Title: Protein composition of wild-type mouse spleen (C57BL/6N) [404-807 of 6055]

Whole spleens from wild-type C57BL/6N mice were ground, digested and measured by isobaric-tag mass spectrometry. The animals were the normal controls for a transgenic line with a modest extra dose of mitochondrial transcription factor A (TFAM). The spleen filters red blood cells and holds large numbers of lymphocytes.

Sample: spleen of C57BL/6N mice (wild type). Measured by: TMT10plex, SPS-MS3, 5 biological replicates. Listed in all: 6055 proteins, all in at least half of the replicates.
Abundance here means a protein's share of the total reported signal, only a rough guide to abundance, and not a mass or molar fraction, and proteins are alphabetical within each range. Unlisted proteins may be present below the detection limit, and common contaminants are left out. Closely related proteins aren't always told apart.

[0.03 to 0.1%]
Aars1
Abcf1
Acly
Actr3
Adh5
Aimp1
Aip
Akap13
Akr1a1
Anxa11
Anxa3
Ap2b1
Apbb1ip
Api5
Arhgap1
Arhgap17
Arhgap45
Arhgdia
Arid1a
Atp1a1
Atxn2l
B2m
Bank1
Bcap31
Bin1
Blvra
Ca1
Calu
Camk2d
Canx
Capg
Cast
Cavin1
Ccdc124
Cd44
Cdc37
Cdc5l
Chd4
Clip1
Clta
Cnn3
Cnp
Coch
Col12a1
Csde1
Csrp1
Ctbp1
Ctnna1
Cttn
Dars1
Dctn2
Ddx1
Ddx39b
Ddx3x/D1Pas1
Dek
Dhx15
Dhx9
Diaph1
Dnajc8
Dnm1l
Dnm2
Dstn
Eef1b
Eef1g
Eftud2
Ehd4
Eif2s1
Eif2s3x
Eif3c
Eif4b
Eif4g1
Eif5
Eif5b
Epb41l3
Erp29
Evl
Fam107b
Fau
Fbn1
Fen1
Fermt3
Fga
Fkbp15
Fmnl1
Fnbp1
Fubp1
Fus
G3bp1
G6pdx
Gbp9
Glod4
Gsto1
H1-3
H2-K1
Hexb
Hk1
Hmox1
Hnrnpa1
Hnrnpc
Hnrnpr
Hnrnpul1
Hpcal1
Hsd17b4
Hsph1
Idh3a
Ilf3
Ilk
Impa1
Impdh2
Itgb1
Klc1
Kpnb1
Lamb2
Lbr
Lgals1
Lima1
Limd2
Lonp1
Lpp
Lrp1
Lrrc47
Map4
Mta2
Mthfd1l
Mug1
Myo18a
Nap1l1
Nap1l4
Nck1
Nherf1
Nolc1
Nop58
Nucb1
Nudc
Nup98
Ola1
Ostf1
Palld
Pcna
Pcnp
Pdlim5
Pds5b
Pfas
Pgls
Phb2
Plcg2
Plekho2
Pnn
Poldip3
Polr2a
Ppa1
Ppid
Ppp2r1a
Ppt1
Prdx6
Prkcb
Prkcsh
Prpf3
Prrc2c
Psip1
Psma2
Psma7
Psmc1
Psmc2
Pspc1
Ptk2b
Ptpn11
Pyhin1/Ifi214
Pym1
Q9D937 – Uncharacterized protein C11orf98 homolog
Rad23b
Rap1a
Rcc1
Rcc2
Rdx
Rigi
Rnh1
Rock1
Rock2
Rpl11
Rpl13a
Rpl18
Rpl23
Rpl30
Rpl35
Rpl35a
Rpl36a
Rpl8
Rpl9
Rprd1b
Rps2
Rps21
Rps25
Rps27a
Rps4x
Rps5
Rps8
Rpsa
Rtcb
Ruvbl2
S100a6
Safb
Sart1
Septin1
Septin2
Serpina1c/Serpina1a
Sf1
Sf3a3
Sf3b1
Sfn
Sh3glb1
Sh3kbp1
Slc25a5
Slk
Sltm
Smarca4
Smarca5
Smarcc2
Smc2
Smc4
Snrpd2
Snrpn/Snrpb
Snw1
Snx1
Snx5
Sorbs1
Sp110
Spr
Sri
Srrm2
Stk4
Stmn1
Stom
Suclg2
Sumo2
Supt16h
Supt5h
Synpo2
Taok3
Tardbp
Tcea1
Tcerg1
Tes
Tmpo
Tns3
Top2b
Tpt1
Trnt1
Txn
Ubap2l
Utrn
Vapb
Vars1
Vbp1
Vwf
Wbp11
Zyx

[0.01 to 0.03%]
Acsf2
Ada
Aifm1
Aldh18a1
Alyref
Arhgap30
Arhgef6
Asph
Atp5me
Atp6v1b2
Cacybp
Caprin1
Capza1
Cbx1
Cbx5
Ccar2
Ccdc88b
Cd22
Cd74
Cdc42bpb
Chil3
Chmp1b1
Ckap5
Clu
Cnn1
Col1a1
Col1a2
Cops4
Csk
Cul3
Ddx19a
Ddx23
Dnajc3
Dock10
Ehd3
Eif4a1
Erlin2
Filip1l
Fxr1
Gbp2
Gc
Git2
Glrx3
Golgb1
Gpd2
Gripap1
Hars1
Hbb-b1
Hebp1
Hip1
Hip1r
Hnrnpdl
Hspa1a
Hspa4l
Hspb1
Ifi47
Ikzf3
Itgad
Itsn2
Kars1
Ktn1
Larp7
Lars1
Lcn2
Lrrfip1
Lsm4
Luc7l3
Manf
Mapkapk2
Mcm3
Mmrn1
Mpp1
Mprip
Mtpn
Mtrex
Myl12b
Napg
Nasp
Nherf2
Nmi
Nop10
Nup153
Nup50
Nxf1
Pacs1
Pals2
Pbrm1
Pdcd4
Pdia6
Phb1
Pip4k2a
Plek
Plin3
Pml
Pnp
Prpf31
Psap
Psma6
Psmc4
Psmc5
Psmc6
Psmd2
Psmd4
Puf60
Rabep2
Rpl15
Rpl37a
Rps15
Rps15a
Rps23
Rps27
Rtf1
RTRAF
S100a13
Serpinc1
Sh3bgrl3
Shmt2
Skp1
Slc4a1
Snrnp200
Snx12
Srp54
Srp72
Srsf1
Ssrp1
Sun2
Tjp1
Tln2
Tomm70
Tpp1
Tpp2
Trap1
Trmt112
Txndc5
Uba2
Ube2n
Ube2o
Uggt1
Upf1
Uso1
Usp5
Usp7
Was
Wasf2
Washc2
Wnk1
Ywhaq